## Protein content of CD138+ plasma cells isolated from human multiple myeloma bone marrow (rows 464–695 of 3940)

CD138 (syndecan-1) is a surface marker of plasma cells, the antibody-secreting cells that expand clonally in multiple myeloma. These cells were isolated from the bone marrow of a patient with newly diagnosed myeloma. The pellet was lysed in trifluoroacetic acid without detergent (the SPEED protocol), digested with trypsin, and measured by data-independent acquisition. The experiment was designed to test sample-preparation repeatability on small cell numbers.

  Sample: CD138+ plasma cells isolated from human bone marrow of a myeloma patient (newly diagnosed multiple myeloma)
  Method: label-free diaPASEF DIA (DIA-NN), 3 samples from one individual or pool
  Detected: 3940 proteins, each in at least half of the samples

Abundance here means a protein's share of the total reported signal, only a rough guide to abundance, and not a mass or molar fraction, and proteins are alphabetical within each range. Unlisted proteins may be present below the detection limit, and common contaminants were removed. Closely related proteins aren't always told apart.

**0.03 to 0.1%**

| Gene | Protein |
| --- | --- |
| ACAA2 | 3-ketoacyl-CoA thiolase, mitochondrial |
| ACADVL | Very long-chain specific acyl-CoA dehydrogenase, mitochondrial |
| ACO1 | Cytoplasmic aconitate hydratase |
| AIMP1 | Aminoacyl tRNA synthase complex-interacting multifunctional protein 1 |
| AK2 | Adenylate kinase 2, mitochondrial |
| AK3 | GTP:AMP phosphotransferase AK3, mitochondrial |
| ALDH2 | Aldehyde dehydrogenase, mitochondrial |
| APRT | Adenine phosphoribosyltransferase |
| ARFGAP3 | ADP-ribosylation factor GTPase-activating protein 3 |
| ARPC2 | Actin-related protein 2/3 complex subunit 2 |
| ARPC3 | Actin-related protein 2/3 complex subunit 3 |
| ATIC | Bifunctional purine biosynthesis protein ATIC |
| ATP2A2 | Sarcoplasmic/endoplasmic reticulum calcium ATPase 2 |
| ATP5ME | ATP synthase F(0) complex subunit e, mitochondrial |
| AZU1 | Azurocidin |
| C11orf54 | Ester hydrolase C11orf54 |
| CAP1 | Adenylyl cyclase-associated protein 1 |
| CBX3 | Chromobox protein homolog 3 |
| CCT8 | T-complex protein 1 subunit theta |
| CDK5RAP3 | CDK5 regulatory subunit-associated protein 3 |
| CHSY1 | Chondroitin sulfate synthase 1 |
| CLPTM1L | Lipid scramblase CLPTM1L |
| COPB2 | Coatomer subunit beta' |
| COPG1 | Coatomer subunit gamma-1 |
| CRELD2 | Protein disulfide isomerase CRELD2 |
| CS | Citrate synthase, mitochondrial |
| CTSZ | Cathepsin Z |
| DBI | Acyl-CoA-binding protein |
| DCPS | m7GpppX diphosphatase |
| DDX1 | ATP-dependent RNA helicase DDX1 |
| DDX17 | Probable ATP-dependent RNA helicase DDX17 |
| DDX3X | ATP-dependent RNA helicase DDX3X |
| DERL1 | Derlin-1 |
| DLAT | Dihydrolipoyllysine-residue acetyltransferase component of pyruvate dehydrogenase complex, mitochondrial |
| DNAJB11 | DnaJ homolog subfamily B member 11 |
| DYNLRB1 | Dynein light chain roadblock-type 1 |
| ECE1 | Endothelin-converting enzyme 1 |
| EIF1 | Eukaryotic translation initiation factor 1 |
| EIF2S1 | Eukaryotic translation initiation factor 2 subunit 1 |
| EIF3A | Eukaryotic translation initiation factor 3 subunit A |
| EIF3H | Eukaryotic translation initiation factor 3 subunit H |
| EIF3I | Eukaryotic translation initiation factor 3 subunit I |
| EIF3J | Eukaryotic translation initiation factor 3 subunit J |
| ELOB | Elongin-B |
| ERAP1 | Endoplasmic reticulum aminopeptidase 1 |
| ERLEC1 | Endoplasmic reticulum lectin 1 |
| ETFA | Electron transfer flavoprotein subunit alpha, mitochondrial |
| EWSR1 | RNA-binding protein EWS |
| EZR | Ezrin |
| FIS1 | Mitochondrial fission 1 protein |
| GALNT2 | Polypeptide N-acetylgalactosaminyltransferase 2 |
| GAR1 | H/ACA ribonucleoprotein complex subunit 1 |
| GPX1 | Glutathione peroxidase 1 |
| GSR | Glutathione reductase, mitochondrial |
| H1-3 | Histone H1.3 |
| H1-5 | Histone H1.5 |
| H2AC21 | Histone H2A type 2-B |
| HCLS1 | Hematopoietic lineage cell-specific protein |
| HLA-C | HLA class I histocompatibility antigen, C alpha chain |
| HMGB2 | High mobility group protein B2 |
| HNRNPUL1 | Heterogeneous nuclear ribonucleoprotein U-like protein 1 |
| HSPA4 | Heat shock 70 kDa protein 4 |
| IARS1 | Isoleucine--tRNA ligase, cytoplasmic |
| IDH1 | Isocitrate dehydrogenase [NADP] cytoplasmic |
| IDH3G | Isocitrate dehydrogenase [NAD] subunit gamma, mitochondrial |
| IFI16 | Gamma-interferon-inducible protein 16 |
| IGHG1 | Immunoglobulin heavy constant gamma 1 |
| IGLC7 | Immunoglobulin lambda constant 7 |
| ILF2 | Interleukin enhancer-binding factor 2 |
| IRF4 | Interferon regulatory factor 4 |
| ISG20 | Interferon-stimulated gene 20 kDa protein |
| ISOC2 | Isochorismatase domain-containing protein 2 |
| KGD4 | Alpha-ketoglutarate dehydrogenase component 4 |
| KPNB1 | Importin subunit beta-1 |
| LONP1 | Lon protease homolog, mitochondrial |
| LRRC59 | Leucine-rich repeat-containing protein 59 |
| LSM2 | U6 snRNA-associated Sm-like protein LSm2 |
| LTA4H | Leukotriene A-4 hydrolase |
| LYPLA1 | Acyl-protein thioesterase 1 |
| MAPRE1 | Microtubule-associated protein RP/EB family member 1 |
| MESD | LRP chaperone MESD |
| MOGS | Mannosyl-oligosaccharide glucosidase |
| MVP | Major vault protein |
| NACA | Nascent polypeptide-associated complex subunit alpha, muscle-specific form |
| NAXE | NAD(P)H-hydrate epimerase |
| NCLN | BOS complex subunit NCLN |
| NDUFA12 | NADH dehydrogenase [ubiquinone] 1 alpha subcomplex subunit 12 |
| NDUFA4 | Cytochrome c oxidase subunit NDUFA4 |
| NDUFA8 | NADH dehydrogenase [ubiquinone] 1 alpha subcomplex subunit 8 |
| NDUFB10 | NADH dehydrogenase [ubiquinone] 1 beta subcomplex subunit 10 |
| NDUFS6 | NADH dehydrogenase [ubiquinone] iron-sulfur protein 6, mitochondrial |
| NDUFV1 | NADH dehydrogenase [ubiquinone] flavoprotein 1, mitochondrial |
| NDUFV2 | NADH dehydrogenase [ubiquinone] flavoprotein 2, mitochondrial |
| NOLC1 | Nucleolar and coiled-body phosphoprotein 1 |
| NUCB2 | Nucleobindin-2 |
| OCIAD1 | OCIA domain-containing protein 1 |
| OXCT1 | Succinyl-CoA:3-ketoacid coenzyme A transferase 1, mitochondrial |
| PAFAH1B2 | Platelet-activating factor acetylhydrolase IB subunit alpha2 |
| PAICS | Bifunctional phosphoribosylaminoimidazole carboxylase/phosphoribosylaminoimidazole succinocarboxamide synthetase |
| PDCD5 | Programmed cell death protein 5 |
| PDCD6IP | Programmed cell death 6-interacting protein |
| PMPCA | Mitochondrial-processing peptidase subunit alpha |
| PPA1 | Inorganic pyrophosphatase |
| PPA2 | Inorganic pyrophosphatase 2, mitochondrial |
| PRKACA | cAMP-dependent protein kinase catalytic subunit alpha |
| PRKAR1A | cAMP-dependent protein kinase type I-alpha regulatory subunit |
| PRRC1 | Protein PRRC1 |
| PSMA3 | Proteasome subunit alpha type-3 |
| PSMA6 | Proteasome subunit alpha type-6 |
| PSMB1 | Proteasome subunit beta type-1 |
| PSMB7 | Proteasome subunit beta type-7 |
| PSMB8 | Proteasome subunit beta type-8 |
| PSMD2 | 26S proteasome non-ATPase regulatory subunit 2 |
| PSMD7 | 26S proteasome non-ATPase regulatory subunit 7 |
| RAB6A | Ras-related protein Rab-6A |
| RAB7A | Ras-related protein Rab-7a |
| RACK1 | Small ribosomal subunit protein RACK1 |
| RALY | RNA-binding protein Raly |
| RBM3 | RNA-binding protein 3 |
| RNH1 | Ribonuclease inhibitor |
| RPL13A | Large ribosomal subunit protein uL13 |
| RPL29 | Large ribosomal subunit protein eL29 |
| RPL36AL | Ribosomal protein eL42-like |
| RPL37A | Large ribosomal subunit protein eL43 |
| RPS29 | Small ribosomal subunit protein uS14 |
| RTRAF | RNA transcription, translation and transport factor protein |
| S100A6 | Protein S100-A6 |
| SAR1A | Small COPII coat GTPase SAR1A |
| SCP2 | Sterol carrier protein 2 |
| SEC11A | Signal peptidase complex catalytic subunit SEC11A |
| SEC61G | Protein transport protein Sec61 subunit gamma |
| SEPTIN2 | Septin-2 |
| SF3B2 | Splicing factor 3B subunit 2 |
| SLIRP | SRA stem-loop-interacting RNA-binding protein, mitochondrial |
| SNRNP70 | U1 small nuclear ribonucleoprotein 70 kDa |
| SNRPB | Small nuclear ribonucleoprotein-associated proteins B and B' |
| SRM | Spermidine synthase |
| SRSF6 | Serine/arginine-rich splicing factor 6 |
| ST6GAL1 | Beta-galactoside alpha-2,6-sialyltransferase 1 |
| STOML2 | Stomatin-like protein 2, mitochondrial |
| SUCLG1 | Succinate--CoA ligase [ADP/GDP-forming] subunit alpha, mitochondrial |
| SUMO2 | Small ubiquitin-related modifier 2 |
| SYVN1 | E3 ubiquitin-protein ligase synoviolin |
| TALDO1 | Transaldolase |
| TBCA | Tubulin-specific chaperone A |
| TFAM | Transcription factor A, mitochondrial |
| TIMM13 | Mitochondrial import inner membrane translocase subunit Tim13 |
| TKFC | Triokinase/FMN cyclase |
| TM9SF4 | Transmembrane 9 superfamily member 4 |
| TMED2 | Transmembrane emp24 domain-containing protein 2 |
| TMEM256 | Transmembrane protein 256 |
| TMSB10 | Thymosin beta-10 |
| TRAP1 | Heat shock protein 75 kDa, mitochondrial |
| TUBB8 | Tubulin beta-8 chain |
| UBE2L3 | Ubiquitin-conjugating enzyme E2 L3 |
| UBE2V1 | Ubiquitin-conjugating enzyme E2 variant 1 |
| UFM1 | Ubiquitin-fold modifier 1 |
| VDAC3 | Non-selective voltage-gated ion channel VDAC3 |
| WDR1 | WD repeat-containing protein 1 |
| YWHAQ | 14-3-3 protein theta |

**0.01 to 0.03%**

| Gene | Name |
| --- | --- |
| AASDHPPT | L-aminoadipate-semialdehyde dehydrogenase-phosphopantetheinyl transferase |
| ALDH9A1 | 4-trimethylaminobutyraldehyde dehydrogenase |
| APOL2 | Apolipoprotein L2 |
| ARPC1B | Actin-related protein 2/3 complex subunit 1B |
| ATP2A3 | Sarcoplasmic/endoplasmic reticulum calcium ATPase 3 |
| BCKDHA | 2-oxoisovalerate dehydrogenase subunit alpha, mitochondrial |
| BET1 | BET1 homolog |
| BST2 | Bone marrow stromal antigen 2 |
| C1QBP | Complement component 1 Q subcomponent-binding protein, mitochondrial |
| CCT4 | T-complex protein 1 subunit delta |
| CCT5 | T-complex protein 1 subunit epsilon |
| CISD1 | CDGSH iron-sulfur domain-containing protein 1 |
| CLPP | ATP-dependent Clp protease proteolytic subunit, mitochondrial |
| COPE | Coatomer subunit epsilon |
| COPZ1 | Coatomer subunit zeta-1 |
| CSTB | Cystatin-B |
| DCXR | L-xylulose reductase |
| DDRGK1 | DDRGK domain-containing protein 1 |
| DYNC1I2 | Cytoplasmic dynein 1 intermediate chain 2 |
| EIF4B | Eukaryotic translation initiation factor 4B |
| ESYT1 | Extended synaptotagmin-1 |
| FAM162A | Protein FAM162A |
| FAM3C | Protein FAM3C |
| FBP1 | Fructose-1,6-bisphosphatase 1 |
| FECH | Ferrochelatase, mitochondrial |
| GALNS | N-acetylgalactosamine-6-sulfatase |
| HIBCH | 3-hydroxyisobutyryl-CoA hydrolase, mitochondrial |
| HSD17B12 | Very-long-chain 3-oxoacyl-CoA reductase |
| HSPA1A | Heat shock 70 kDa protein 1A |
| IARS2 | Isoleucine--tRNA ligase, mitochondrial |
| IGHA1 | Immunoglobulin heavy constant alpha 1 |
| KARS1 | Lysine--tRNA ligase |
| MTCH2 | Mitochondrial carrier homolog 2 |
| NDUFS3 | NADH dehydrogenase [ubiquinone] iron-sulfur protein 3, mitochondrial |
| NHP2 | H/ACA ribonucleoprotein complex subunit 2 |
| NSFL1C | NSFL1 cofactor p47 |
| PCMT1 | Protein-L-isoaspartate(D-aspartate) O-methyltransferase |
| PLIN3 | Perilipin-3 |
| PML | Protein PML |
| PPP2R1A | Serine/threonine-protein phosphatase 2A 65 kDa regulatory subunit A alpha isoform |
| PRKDC | DNA-dependent protein kinase catalytic subunit |
| PSMA5 | Proteasome subunit alpha type-5 |
| PSMA7 | Proteasome subunit alpha type-7 |
| PSMD11 | 26S proteasome non-ATPase regulatory subunit 11 |
| PTPN6 | Tyrosine-protein phosphatase non-receptor type 6 |
| RAB10 | Ras-related protein Rab-10 |
| RAB8A | Ras-related protein Rab-8A |
| RAP1B | Ras-related protein Rap-1b |
| RARS1 | Arginine--tRNA ligase, cytoplasmic |
| RNASE2 | Non-secretory ribonuclease |
| RPL22L1 | Ribosomal protein eL22-like |
| RPS23 | Small ribosomal subunit protein uS12 |
| RTCB | RNA-splicing ligase RtcB homolog |
| RUVBL1 | RuvB-like 1 |
| SCRN1 | Secernin-1 |
| SEC24A | Protein transport protein Sec24A |
| SEC24C | Protein transport protein Sec24C |
| SEMG1 | Semenogelin-1 |
| SLC25A4 | ADP/ATP translocase 1 |
| SQOR | Sulfide:quinone oxidoreductase, mitochondrial |
| TAP2 | Antigen peptide transporter 2 |
| TIMM10 | Mitochondrial import inner membrane translocase subunit Tim10 |
| TMX1 | Thioredoxin-related transmembrane protein 1 |
| TPM3 | Tropomyosin alpha-3 chain |
| TPR | Nucleoprotein TPR |
| TSTD1 | Thiosulfate:glutathione sulfurtransferase |
| TUBB4A | Tubulin beta-4A chain |
| UFL1 | E3 UFM1-protein ligase 1 |
| UGGT1 | UDP-glucose:glycoprotein glucosyltransferase 1 |
| UQCRQ | Cytochrome b-c1 complex subunit 8 |
| YBX1 | Y-box-binding protein 1 |
| YWHAH | 14-3-3 protein eta |